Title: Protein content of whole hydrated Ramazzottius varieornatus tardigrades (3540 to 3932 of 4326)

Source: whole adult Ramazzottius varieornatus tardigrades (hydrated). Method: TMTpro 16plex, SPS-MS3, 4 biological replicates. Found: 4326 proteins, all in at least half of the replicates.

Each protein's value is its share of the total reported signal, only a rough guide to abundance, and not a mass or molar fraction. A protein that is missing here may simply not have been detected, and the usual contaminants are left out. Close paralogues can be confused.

- RvY_08115, glutaminyl-peptide cyclotransferase — 14 ppm
- RvY_18881-1, DNA ligase — 14 ppm
- RvY_16388-1, Protoporphyrinogen oxidase — 14 ppm
- RvY_03663-1, Uncharacterized protein — 14 ppm
- RvY_16128, Uncharacterized protein — 14 ppm
- RvY_18559-1, TIP41-like protein — 14 ppm
- RvY_15369-1, Selenoprotein O — 14 ppm
- RvY_09210-1, Uncharacterized protein — 14 ppm
- RvY_18148-1, Rab-GAP TBC domain-containing protein — 14 ppm
- RvY_07792-1, Selenoprotein I — 14 ppm
- RvY_15037-1, Cation-transporting ATPase — 14 ppm
- RvY_09515-1, Malonyl-CoA:ACP transacylase (MAT) domain-containing protein — 14 ppm
- RvY_05321-1, Long-chain-fatty-acid--CoA ligase — 14 ppm
- RvY_03305-1, non-specific serine/threonine protein kinase — 14 ppm
- RvY_10660, Arf-GAP domain-containing protein — 14 ppm
- RvY_13066, AP complex subunit sigma — 14 ppm
- RvY_01412-1, guanylate cyclase — 14 ppm
- RvY_02530-1, J domain-containing protein — 14 ppm
- RvY_15868-1, Protein Skeletor — 14 ppm
- RvY_00074, Uncharacterized protein — 14 ppm
- RvY_04896-1, receptor protein serine/threonine kinase — 14 ppm
- RvY_08794-1, Protein arginine methyltransferase NDUFAF7 — 13 ppm
- RvY_16736, arginine--tRNA ligase — 13 ppm
- RvY_04882-1, ubiquitinyl hydrolase 1 — 13 ppm
- RvY_07479-1, Uncharacterized protein — 13 ppm
- RvY_08374-1, HTH CENPB-type domain-containing protein — 13 ppm
- RvY_03916-1, Peptidase S8/S53 domain-containing protein — 13 ppm
- RvY_04870, RBR-type E3 ubiquitin transferase — 13 ppm
- RvY_02555, Beta-lactamase-related domain-containing protein — 13 ppm
- RvY_17749, methenyltetrahydrofolate cyclohydrolase — 13 ppm
- RvY_17464-1, ATP-dependent RNA helicase — 13 ppm
- RvY_05087-1, Protein kinase domain-containing protein — 13 ppm
- RvY_08828-1, NFU1 iron-sulfur cluster scaffold homolog, mitochondrial — 13 ppm
- RvY_10595-1, CUB domain-containing protein — 13 ppm
- RvY_12459-1, Kazal-like domain-containing protein — 13 ppm
- RvY_07806-1, Thyroglobulin type-1 domain-containing protein — 13 ppm
- RvY_08543-1, Uncharacterized protein — 13 ppm
- RvY_03508-1, ShKT domain-containing protein — 13 ppm
- RvY_18992-1, RRM domain-containing protein — 13 ppm
- RvY_04310-1, Methionine--tRNA ligase, mitochondrial — 13 ppm
- RvY_06656-1, Nuclear transcription factor Y subunit — 13 ppm
- RvY_15288-1, Uncharacterized protein — 13 ppm
- RvY_11125-1, GP-PDE domain-containing protein — 13 ppm
- RvY_15790-1, CMP/dCMP-type deaminase domain-containing protein — 13 ppm
- RvY_14937-1, ApaG domain-containing protein — 13 ppm
- RvY_08774-1, Prefoldin subunit 4 — 13 ppm
- RvY_04853-1, Mini-chromosome maintenance complex-binding protein — 13 ppm
- RvY_15786-1, MBD domain-containing protein — 13 ppm
- RvY_14660-1, Uncharacterized protein — 13 ppm
- RvY_01119-1, Chitin-binding type-2 domain-containing protein — 13 ppm
- RvY_15841-1, Cystatin domain-containing protein — 13 ppm
- RvY_06506-1, Protein quiver — 13 ppm
- RvY_09355-1, GRIP domain-containing protein — 13 ppm
- RvY_03386-1, Protein quiver — 13 ppm
- RvY_08927-1, Ras-related protein Rab-21 — 13 ppm
- RvY_15520-1, Uncharacterized protein — 13 ppm
- RvY_04828-1, Peroxidase — 13 ppm
- RvY_09417-1, DH domain-containing protein — 13 ppm
- RvY_01512-1, SH3 domain-containing protein — 13 ppm
- RvY_17792-1, Transmembrane protein 209 — 13 ppm
- RvY_00807-1, Serine/threonine-protein kinase PRP4 homolog — 13 ppm
- RvY_08661-1, Macoilin — 13 ppm
- RvY_02655-1, Ribosomal protein eL8/eL30/eS12/Gadd45 domain-containing protein — 13 ppm
- RvY_06251-1, Cyclase — 13 ppm
- RvY_06008-1, CCHC-type zinc finger nucleic acid binding protein — 13 ppm
- RvY_15436-1, Uncharacterized protein — 13 ppm
- RvY_18375-1, RNA helicase — 13 ppm
- RvY_09605, Uncharacterized protein — 13 ppm
- RvY_10255-1, RNA transcription, translation and transport factor protein — 13 ppm
- RvY_17119-1, t-SNARE coiled-coil homology domain-containing protein — 13 ppm
- RvY_09156-1, RecQ-mediated genome instability protein 1 — 13 ppm
- RvY_01477, Protein lin-7 homolog — 13 ppm
- RvY_04618-1, WAP domain-containing protein — 13 ppm
- RvY_16415-1, RING-type E3 ubiquitin transferase BRCA1 — 13 ppm
- RvY_12355, Succinate--hydroxymethylglutarate CoA-transferase — 13 ppm
- RvY_15819-1, Bromo domain-containing protein — 13 ppm
- RvY_09166-1, Nonsense-mediated mRNA decay factor SMG8 — 13 ppm
- RvY_07918-1, Metalloendopeptidase — 13 ppm
- RvY_12747-1, ShKT domain-containing protein — 12 ppm
- RvY_09312-1, RNA-binding protein 8A — 12 ppm
- RvY_07553, Battenin — 12 ppm
- RvY_12675-1, FAST kinase leucine-rich domain-containing protein — 12 ppm
- RvY_08147-1, Protein twisted gastrulation — 12 ppm
- RvY_15903-1, Uncharacterized protein — 12 ppm
- RvY_11679-1, Uncharacterized protein — 12 ppm
- RvY_13970-1, Carbohydrate kinase PfkB domain-containing protein — 12 ppm
- RvY_13144, NADH dehydrogenase [ubiquinone] 1 alpha subcomplex subunit 5 — 12 ppm
- RvY_00994, Receptor protein-tyrosine kinase — 12 ppm
- RvY_01004-1, TOG domain-containing protein — 12 ppm
- RvY_11333-1, Folylpolyglutamate synthase — 12 ppm
- RvY_00975, AQP6 — 12 ppm
- RvY_17716-1, Protein arginine N-methyltransferase — 12 ppm
- RvY_10396-1, Ubiquitin-like protease family profile domain-containing protein — 12 ppm
- RvY_07007-1, MAM domain-containing protein — 12 ppm
- RvY_05837-1, Anaphase-promoting complex subunit 4-like WD40 domain-containing protein — 12 ppm
- RvY_11286-1, Insulin-like growth factor-binding protein-related protein 1 — 12 ppm
- RvY_13809-1, MICOS complex subunit — 12 ppm
- RvY_05769-1, Deoxyuridine 5-triphosphate nucleotidohydrolase — 12 ppm
- RvY_08790-1, Phospholipid/glycerol acyltransferase domain-containing protein — 12 ppm
- RvY_15409-1, Platelet-derived growth factor (PDGF) family profile domain-containing protein — 12 ppm
- RvY_15872-1, BESS domain-containing protein — 12 ppm
- RvY_11525, guanylate cyclase — 12 ppm
- RvY_09192-1, protein-tyrosine-phosphatase — 12 ppm
- RvY_15591-1, GTP cyclohydrolase 1 — 12 ppm
- RvY_12311-1, Transmembrane protein 120A — 12 ppm
- RvY_00580-1, RING-type domain-containing protein — 12 ppm
- RvY_04115-1, MRH domain-containing protein — 12 ppm
- RvY_05559-1, Uncharacterized protein — 12 ppm
- RvY_17267-1, Alpha-carbonic anhydrase domain-containing protein — 12 ppm
- RvY_01014-1, WD and tetratricopeptide repeats protein 1 — 12 ppm
- RvY_11789-1, Uncharacterized protein — 12 ppm
- RvY_08450-1, Uncharacterized protein — 12 ppm
- RvY_07501-1, Uncharacterized protein — 12 ppm
- RvY_13171-1, Growth hormone-inducible transmembrane protein — 12 ppm
- RvY_16384-1, Oxysterol-binding protein — 12 ppm
- RvY_12616-1, Chromo domain-containing protein — 12 ppm
- RvY_15864, Zinc transporter 2 — 12 ppm
- RvY_02778-1, C-type lectin domain-containing protein — 12 ppm
- RvY_16350-1, Cytochrome P450 — 12 ppm
- RvY_09932-1, Skp1-related protein — 12 ppm
- RvY_18888, CNNM transmembrane domain-containing protein — 12 ppm
- RvY_14482-1, Structural maintenance of chromosomes protein — 12 ppm
- RvY_03172-1, Sde2 N-terminal ubiquitin domain-containing protein — 12 ppm
- RvY_17328-1, GRAM domain-containing protein — 12 ppm
- RvY_18756-1, PH domain-containing protein — 12 ppm
- RvY_14668, Uncharacterized protein — 12 ppm
- RvY_06869-1, DOMON domain-containing protein — 12 ppm
- RvY_07672-1, histone acetyltransferase — 12 ppm
- RvY_17519-1, Notch — 12 ppm
- RvY_12301-1, Uncharacterized protein — 12 ppm
- RvY_01274-1, Uncharacterized protein — 12 ppm
- RvY_05119-1, ADP-ribosylation factor — 12 ppm
- RvY_07207-1, Homeobox domain-containing protein — 12 ppm
- RvY_07155-1, Uncharacterized protein — 12 ppm
- RvY_16177-1, Glycoside hydrolase family 19 catalytic domain-containing protein — 12 ppm
- RvY_01205-1, beta-mannosidase — 12 ppm
- RvY_17764-1, Mediator of RNA polymerase II transcription subunit 17 — 12 ppm
- RvY_05403-1, E2 ubiquitin-conjugating enzyme — 12 ppm
- RvY_13003-1, Pseudouridylate synthase RPUSD4, mitochondrial — 12 ppm
- RvY_12157-1, Aminopeptidase — 12 ppm
- RvY_11565-1, PABS domain-containing protein — 12 ppm
- RvY_05400, Protein-lysine N-methyltransferase RvY_05400-2 — 12 ppm
- RvY_15826-1, Major facilitator superfamily (MFS) profile domain-containing protein — 12 ppm
- RvY_13380-1, dihydrofolate reductase — 11 ppm
- RvY_14322-1, TauD/TfdA-like domain-containing protein — 11 ppm
- RvY_13473, DUF155 domain-containing protein — 11 ppm
- RvY_14439-1, SEC7 domain-containing protein — 11 ppm
- RvY_06392-1, Calcium-transporting ATPase — 11 ppm
- RvY_06904, Cytoplasmic tRNA 2-thiolation protein 2 — 11 ppm
- RvY_11127-1, Copper transport protein ATOX1 — 11 ppm
- RvY_03690-1, Lipoyl synthase, mitochondrial — 11 ppm
- RvY_09407, FAM65 N-terminal domain-containing protein — 11 ppm
- RvY_08610-1, Uncharacterized protein — 11 ppm
- RvY_06712-1, SET domain-containing protein — 11 ppm
- RvY_16329-1, Cytochrome P450 — 11 ppm
- RvY_15532-1, Uncharacterized protein — 11 ppm
- RvY_01596-1, Uncharacterized protein — 11 ppm
- RvY_07262, Palmitoyltransferase — 11 ppm
- RvY_10248-1, Ricin B lectin domain-containing protein — 11 ppm
- RvY_18114-1, BTB domain-containing protein — 11 ppm
- RvY_19221-1, Uncharacterized protein — 11 ppm
- RvY_08320-1, TFIIS N-terminal domain-containing protein — 11 ppm
- RvY_09991, C2 domain-containing protein — 11 ppm
- RvY_06349-1, AAA+ ATPase domain-containing protein — 11 ppm
- RvY_09045-1, Transmembrane protein 268 — 11 ppm
- RvY_02634-1, Pre-mRNA-splicing factor ISY1 homolog — 11 ppm
- RvY_18622-1, Major facilitator superfamily domain-containing protein 1 — 11 ppm
- RvY_14410-1, non-specific serine/threonine protein kinase — 11 ppm
- RvY_12156-1, Uncharacterized protein — 11 ppm
- RvY_13458-1, EMI domain-containing protein — 11 ppm
- RvY_09735-1, DUF4739 domain-containing protein — 11 ppm
- RvY_13803, Uncharacterized protein — 11 ppm
- RvY_18071-1, Phosphoinositide phospholipase C — 11 ppm
- RvY_15456-1, Uncharacterized protein — 11 ppm
- RvY_09411-1, C2 domain-containing protein — 11 ppm
- RvY_05176-1, Uncharacterized protein — 11 ppm
- RvY_02491-1, protein-tyrosine-phosphatase — 11 ppm
- RvY_05243-1, PHD-type domain-containing protein — 11 ppm
- RvY_16299-1, MAM domain-containing protein — 11 ppm
- RvY_18939-1, DH domain-containing protein — 11 ppm
- RvY_02410-1, Uncharacterized protein — 11 ppm
- RvY_12043-1, Sulfotransferase domain-containing protein — 11 ppm
- RvY_14047-1, UBC core domain-containing protein — 11 ppm
- RvY_15929-1, 60S ribosomal export protein NMD3 — 11 ppm
- RvY_02170-1, Integral membrane protein 2 — 11 ppm
- RvY_16503-1, V-SNARE coiled-coil homology domain-containing protein — 11 ppm
- RvY_01826-1, Transcription elongation factor — 11 ppm
- RvY_09489-1, U6 small nuclear RNA (adenine-(43)-N(6))-methyltransferase — 11 ppm
- RvY_09146-1, Protein kinase domain-containing protein — 11 ppm
- RvY_06553-1, Resistance to inhibitors of cholinesterase protein 3 N-terminal domain-containing protein — 11 ppm
- RvY_04789-1, 3-beta hydroxysteroid dehydrogenase/isomerase domain-containing protein — 11 ppm
- RvY_17395-1, Large ribosomal subunit protein uL4m — 11 ppm
- RvY_15391-1, Large ribosomal subunit protein mL50 — 11 ppm
- RvY_05699-1, Phosphate transporter — 11 ppm
- RvY_18985-1, Glucosylceramidase — 11 ppm
- RvY_19590-1, Uncharacterized protein — 11 ppm
- RvY_06058-1, Tryptophan synthase beta chain-like PALP domain-containing protein — 11 ppm
- RvY_09174, Exportin-1/Importin-beta-like domain-containing protein — 11 ppm
- RvY_08071-1, Uncharacterized protein — 11 ppm
- RvY_13396-1, Translation initiation factor eIF2B subunit epsilon — 11 ppm
- RvY_02264-1, THAP-type domain-containing protein — 11 ppm
- RvY_13689-1, CNH domain-containing protein — 11 ppm
- RvY_16037-1, Bromo domain-containing protein — 11 ppm
- RvY_06512-1, Anticodon-binding domain-containing protein — 11 ppm
- RvY_10193-1, Protein-L-isoaspartate O-methyltransferase domain-containing protein 1 — 10 ppm
- RvY_05234-1, PX domain-containing protein — 10 ppm
- RvY_02669-1, PAW domain-containing protein — 10 ppm
- RvY_00632, WH2 domain-containing protein — 10 ppm
- RvY_07064-1, Protein VAC14 homolog — 10 ppm
- RvY_05110-1, FYVE-type domain-containing protein — 10 ppm
- RvY_12860-1, SAC domain-containing protein — 10 ppm
- RvY_00867-1, Cleft lip and palate transmembrane protein 1 — 10 ppm
- RvY_09152-1, Pre-rRNA-processing protein TSR1 homolog — 10 ppm
- RvY_10002, Hormone-sensitive lipase — 10 ppm
- RvY_17486-1, Uncharacterized protein — 10 ppm
- RvY_01368-1, microtubule-severing ATPase — 10 ppm
- RvY_12734-1, Syndetin C-terminal domain-containing protein — 10 ppm
- RvY_14897-1, ZP domain-containing protein — 10 ppm
- RvY_13571-1, 3-oxoacyl-[acyl-carrier-protein] synthase — 10 ppm
- RvY_05855-1, Peptidase S1 domain-containing protein — 10 ppm
- RvY_13421-1, SAM domain-containing protein — 10 ppm
- RvY_07520-1, Protein sleepless — 10 ppm
- RvY_10213-1, DNA repair protein RAD51 homolog 3 — 10 ppm
- RvY_12376-1, HECT-type E3 ubiquitin transferase — 10 ppm
- RvY_12151-1, Uncharacterized protein — 10 ppm
- RvY_09428-1, DUF1731 domain-containing protein — 10 ppm
- RvY_06386-1, long-chain-fatty-acid--CoA ligase — 10 ppm
- RvY_13794-1, 5-deoxynucleotidase HDDC2 — 10 ppm
- RvY_09485-1, Uncharacterized protein — 10 ppm
- RvY_07480-1, Conserved oligomeric Golgi complex subunit 4 — 10 ppm
- RvY_05890-1, Major facilitator superfamily (MFS) profile domain-containing protein — 10 ppm
- RvY_17582-1, Coiled-coil domain-containing protein — 10 ppm
- RvY_07796-1, non-specific serine/threonine protein kinase — 10 ppm
- RvY_14640, SLC26A/SulP transporter domain-containing protein — 10 ppm
- RvY_16080-1, Uncharacterized protein — 10 ppm
- RvY_01476, Mitochondrial thiamine pyrophosphate carrier — 10 ppm
- RvY_08459-1, Alpha-galactosidase — 10 ppm
- RvY_09475-1, Rho-GAP domain-containing protein — 10 ppm
- RvY_16274-1, Metalloendopeptidase — 10 ppm
- RvY_10731-1, Rho-GAP domain-containing protein — 10 ppm
- RvY_04485-1, Chitin-binding type-2 domain-containing protein — 10 ppm
- RvY_16518-1, Transcription initiation factor TFIID subunit 1 — 9.9 ppm
- RvY_10055-1, Superkiller viralicidic activity 2-like 2 — 9.9 ppm
- RvY_09142-1, Mitogen-activated protein kinase kinase kinase kinase — 9.9 ppm
- RvY_02150-1, DUF19 domain-containing protein — 9.9 ppm
- RvY_00840-1, Chitin-binding type-2 domain-containing protein — 9.9 ppm
- RvY_06686-1, Protein kinase domain-containing protein — 9.9 ppm
- RvY_08011-1, PAZ domain-containing protein — 9.9 ppm
- RvY_15844-1, LRRCT domain-containing protein — 9.9 ppm
- RvY_01381-1, Uncharacterized protein — 9.8 ppm
- RvY_07923-1, PH domain-containing protein — 9.8 ppm
- RvY_11185-1, Phosphofurin acidic cluster sorting protein 2 — 9.8 ppm
- RvY_09580-1, Protein SERAC1 — 9.8 ppm
- RvY_14396-1, Groucho/TLE N-terminal Q-rich domain-containing protein — 9.8 ppm
- RvY_08289-1, Glutathione S-transferase — 9.8 ppm
- RvY_15787-1, Amidinotransferase — 9.8 ppm
- RvY_14697-1, Uncharacterized protein — 9.8 ppm
- RvY_06609-1, Glycolipid transfer protein domain-containing protein — 9.8 ppm
- RvY_15345-1, Small nuclear ribonucleoprotein G — 9.7 ppm
- RvY_05296-1, SLC41A/MgtE integral membrane domain-containing protein — 9.7 ppm
- RvY_12422-1, 2-(3-amino-3-carboxypropyl)histidine synthase subunit 1 — 9.7 ppm
- RvY_14284-1, Uncharacterized protein — 9.7 ppm
- RvY_17084-1, Uncharacterized protein — 9.7 ppm
- RvY_06920-1, NADH:ubiquinone oxidoreductase intermediate-associated protein 30 domain-containing protein — 9.7 ppm
- RvY_06740-1, UPAR/Ly6 domain-containing protein — 9.7 ppm
- RvY_10571-1, Actin-related protein 8 — 9.7 ppm
- RvY_17967-1, Metalloendopeptidase — 9.7 ppm
- RvY_09314-1, MSP domain-containing protein — 9.6 ppm
- RvY_14902-1, UDP-glucuronosyltransferase — 9.6 ppm
- RvY_15782-1, BTB domain-containing protein — 9.6 ppm
- RvY_13059-1, Trehalase — 9.6 ppm
- RvY_05281-1, Rab-GAP TBC domain-containing protein — 9.6 ppm
- RvY_15620-1, Peptidase S1 domain-containing protein — 9.6 ppm
- RvY_08013-1, CWF21 domain-containing protein — 9.6 ppm
- RvY_02663-1, L-Fucosyltransferase — 9.5 ppm
- RvY_07465-1, Chitin-binding type-2 domain-containing protein — 9.5 ppm
- RvY_13138-1, WAP domain-containing protein — 9.5 ppm
- RvY_10656-1, Neural proliferation differentiation and control protein 1 — 9.5 ppm
- RvY_07911-1, Integrator complex subunit 4 — 9.5 ppm
- RvY_10520-1, Major facilitator superfamily (MFS) profile domain-containing protein — 9.5 ppm
- RvY_03264-1, ABC-type glutathione-S-conjugate transporter — 9.5 ppm
- RvY_04567-1, CTP synthase — 9.5 ppm
- RvY_07487-1, Arginyl-tRNA--protein transferase 1 — 9.4 ppm
- RvY_01454-1, Regulator of microtubule dynamics protein 1 — 9.4 ppm
- RvY_12733-1, Iron-binding zinc finger CDGSH type domain-containing protein — 9.4 ppm
- RvY_16571-1, Alpha-N-acetylglucosaminidase N-terminal domain-containing protein — 9.4 ppm
- RvY_07663-1, Roadblock/LAMTOR2 domain-containing protein — 9.4 ppm
- RvY_01380-1, Nucleoside phosphorylase domain-containing protein — 9.4 ppm
- RvY_14541-1, Uncharacterized protein — 9.3 ppm
- RvY_08637-1, F-box domain-containing protein — 9.3 ppm
- RvY_05515-1, Protein MEMO1 — 9.3 ppm
- RvY_03021-1, Uncharacterized protein — 9.3 ppm
- RvY_01227-1, Uncharacterized protein — 9.2 ppm
- RvY_07021, SLC25A36 — 9.2 ppm
- RvY_05497-1, BUD13 homolog — 9.2 ppm
- RvY_14190, riboflavin kinase — 9.2 ppm
- RvY_15853-1, Ubiquinol-cytochrome c chaperone domain-containing protein — 9.2 ppm
- RvY_07110, Uncharacterized protein — 9.2 ppm
- RvY_15743-1, Conserved oligomeric Golgi complex subunit 2 — 9.1 ppm
- RvY_08183-1, GPI mannosyltransferase 1 — 9.1 ppm
- RvY_16119-1, FAD-dependent oxidoreductase domain-containing protein 1 — 9.1 ppm
- RvY_11590-1, Leucine-rich repeat protein soc-2 homolog — 9.1 ppm
- RvY_05639-1, Fe2OG dioxygenase domain-containing protein — 9.1 ppm
- RvY_01163-1, GTPase-activating protein and VPS9 domain-containing protein 1 — 9.1 ppm
- RvY_12881-1, SAYSvFN domain-containing protein — 9.1 ppm
- RvY_12270-1, Squalene synthase — 9.1 ppm
- RvY_15455-1, C2H2-type domain-containing protein — 9 ppm
- RvY_09666-1, HD/PDEase domain-containing protein — 9 ppm
- RvY_09007-1, Choline transporter-like protein — 9 ppm
- RvY_00495-1, Uncharacterized protein — 9 ppm
- RvY_09622-1, Anaphase-promoting complex subunit 4-like WD40 domain-containing protein — 9 ppm
- RvY_08166, Uncharacterized protein — 9 ppm
- RvY_16878-1, BZIP domain-containing protein — 8.9 ppm
- RvY_07059-1, Protein FAM50 homolog — 8.9 ppm
- RvY_07891-1, Uncharacterized protein — 8.9 ppm
- RvY_15563-1, TATA element modulatory factor 1 TATA binding domain-containing protein — 8.9 ppm
- RvY_15517-1, E3 ubiquitin-protein ligase RBBP6 — 8.9 ppm
- RvY_09465-3, SMC hinge domain-containing protein — 8.9 ppm
- RvY_00460-1, Chitin-binding type-2 domain-containing protein — 8.8 ppm
- RvY_03727-1, Guanylate cyclase — 8.8 ppm
- RvY_05951-1, Neuroblastoma-amplified sequence — 8.8 ppm
- RvY_12679-1, GST C-terminal domain-containing protein — 8.8 ppm
- RvY_15413-1, Uncharacterized protein — 8.8 ppm
- RvY_03461, Strawberry notch AAA domain-containing protein — 8.7 ppm
- RvY_14028-1, Tyrosine-protein phosphatase non-receptor type 9 — 8.7 ppm
- RvY_12722-1, Uncharacterized protein — 8.7 ppm
- RvY_14033-1, Ubiquitinyl hydrolase 1 — 8.7 ppm
- RvY_13668-1, COMM domain-containing protein — 8.7 ppm
- RvY_10514-1, Sas10 C-terminal domain-containing protein — 8.6 ppm
- RvY_14859-1, Uncharacterized protein — 8.6 ppm
- RvY_18677-1, RRM domain-containing protein — 8.6 ppm
- RvY_10923, Peptidyl-prolyl cis-trans isomerase E — 8.6 ppm
- RvY_11969, Armadillo repeat-containing protein 8 — 8.6 ppm
- RvY_13792, carnitine O-palmitoyltransferase — 8.6 ppm
- RvY_09124-1, Rap-GAP domain-containing protein — 8.6 ppm
- RvY_03221-1, Branchpoint-bridging protein — 8.6 ppm
- RvY_15817-1, Phosphomevalonate kinase — 8.5 ppm
- RvY_08990, GATOR2 complex protein WDR24 — 8.5 ppm
- RvY_17591-1, Uncharacterized protein — 8.5 ppm
- RvY_08770-1, Bromo domain-containing protein — 8.5 ppm
- RvY_05353-1, LanC-like protein 3 homolog — 8.5 ppm
- RvY_18270-1, ribonucleoside-diphosphate reductase — 8.5 ppm
- RvY_06586-1, PIH1 domain-containing protein 1 — 8.5 ppm
- RvY_17392, PPC domain-containing protein — 8.4 ppm
- RvY_05061-1, LMBR1-3 — 8.4 ppm
- RvY_05930-1, tRNA-dihydrouridine synthase — 8.4 ppm
- RvY_17258-1, G-patch domain-containing protein — 8.4 ppm
- RvY_05436-1, Integrase zinc-binding domain-containing protein — 8.4 ppm
- RvY_18665-1, Metalloendopeptidase — 8.4 ppm
- RvY_00326-1, Cadherin domain-containing protein — 8.3 ppm
- RvY_19033-1, SLED domain-containing protein — 8.3 ppm
- RvY_17434-1, WASH1 WAHD domain-containing protein — 8.3 ppm
- RvY_15784-1, Mitochondrial import inner membrane translocase subunit — 8.3 ppm
- RvY_11889, Major facilitator superfamily (MFS) profile domain-containing protein — 8.3 ppm
- RvY_19152-1, GDP-fucose protein O-fucosyltransferase 2 — 8.3 ppm
- RvY_09581-1, CID domain-containing protein — 8.3 ppm
- RvY_10043-1, Major facilitator superfamily (MFS) profile domain-containing protein — 8.3 ppm
- RvY_10243, Tyrosine-protein phosphatase — 8.3 ppm
- RvY_13284-1, Derlin — 8.3 ppm
- RvY_08048-1, BPL/LPL catalytic domain-containing protein — 8.3 ppm
- RvY_01172-1, Leishmanolysin-like peptidase — 8.2 ppm
- RvY_18504-1, MHD domain-containing protein — 8.2 ppm
- RvY_17535-1, Potassium channel tetramerisation-type BTB domain-containing protein — 8.2 ppm
- RvY_09795-1, RED-like N-terminal domain-containing protein — 8.2 ppm
- RvY_02796-1, Nudix hydrolase domain-containing protein — 8.2 ppm
- RvY_19031, Protein kinase domain-containing protein — 8.1 ppm
- RvY_19002-1, Dedicator of cytokinesis protein 7 — 8.1 ppm
- RvY_17631-1, Uncharacterized protein — 8.1 ppm
- RvY_11864-1, ZP domain-containing protein — 8.1 ppm
- RvY_16148-1, Uncharacterized protein — 8.1 ppm
- RvY_13876-1, FERM domain-containing protein — 8.1 ppm
- RvY_11966, BTB domain-containing protein — 8.1 ppm
- RvY_14470, Uncharacterized protein — 8.1 ppm
- RvY_10644-1, RING-type domain-containing protein — 8.1 ppm
- RvY_18602, Carboxylesterase type B domain-containing protein — 8.1 ppm
- RvY_16775, EF-hand domain-containing protein — 8.1 ppm
- RvY_15500-1, SGNH hydrolase-type esterase domain-containing protein — 8 ppm
- RvY_09707-1, PH domain-containing protein — 8 ppm
- RvY_10261-1, Splicing factor U2af 38 kDa subunit — 8 ppm
- RvY_06911-1, Uncharacterized protein — 8 ppm
- RvY_09837-1, Fibronectin type-III domain-containing protein — 8 ppm
- RvY_07123-1, Prefoldin subunit 5 — 8 ppm
- RvY_17472-1, Peptidase M13 N-terminal domain-containing protein — 7.9 ppm
- RvY_17685-1, THO complex subunit 2 — 7.9 ppm
- RvY_16604-1, Peptidase M12A domain-containing protein — 7.9 ppm
- RvY_03398-1, Uncharacterized protein — 7.9 ppm
- RvY_07265, SMP domain-containing protein — 7.9 ppm
- RvY_04617-1, WAP domain-containing protein — 7.9 ppm
- RvY_01193-1, Chitin-binding type-2 domain-containing protein — 7.9 ppm
- RvY_06664-1, Uncharacterized protein — 7.9 ppm
- RvY_11585-1, CUB domain-containing protein — 7.9 ppm
- RvY_09149-1, Transmembrane protein 184B — 7.8 ppm
- RvY_12553-1, serine--tRNA ligase — 7.8 ppm